## SKIV2L, SKI2 subunit of superkiller complex in Gallus gallus [A0A8V0ZZI7]

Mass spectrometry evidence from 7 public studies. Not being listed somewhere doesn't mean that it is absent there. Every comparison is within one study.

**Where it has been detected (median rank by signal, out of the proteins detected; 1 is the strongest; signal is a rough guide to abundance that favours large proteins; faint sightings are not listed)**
  bursa of Fabricius (Gallus gallus with Reticuloendotheliosis virus) — #1700 of 5600 (1 study)
  chondrogenic micromass culture — #2200 of 5900 (1 study)
  embryonic fibroblasts — #1500 of 2300 (1 study)
  DT40 cells — #2200 of 4100 (1 study)
  midbrain — #2900 of 5800 (1 study)
  brain — #3100 of 6300 (1 study)
  liver — #3400 of 5300 (1 study)